Title: dauA – FAD-dependent catabolic D-arginine dehydrogenase DauA, Pseudomonas aeruginosa

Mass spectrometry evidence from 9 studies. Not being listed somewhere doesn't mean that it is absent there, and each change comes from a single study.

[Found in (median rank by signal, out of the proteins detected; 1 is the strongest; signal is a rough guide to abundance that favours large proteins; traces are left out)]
* cultured cells (Pseudomonas aeruginosa with Pseudomonas phage WCHPA-P1) | #1300 of 3400 (1 study)
* cultured cells (Pseudomonas aeruginosa with Pseudomonas phage phiKZ) | #1100 of 2700 (1 study)
* cultured cells | #2000 of 3300 (7 studies, 590 to 2500)

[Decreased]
* Pseudomonas aeruginosa clinical isolate LESB58 grown in cation-adjusted Mueller-Hinton broth; hydrogen peroxide (2 h) vs untreated 2 h control: 1.8x (n=4)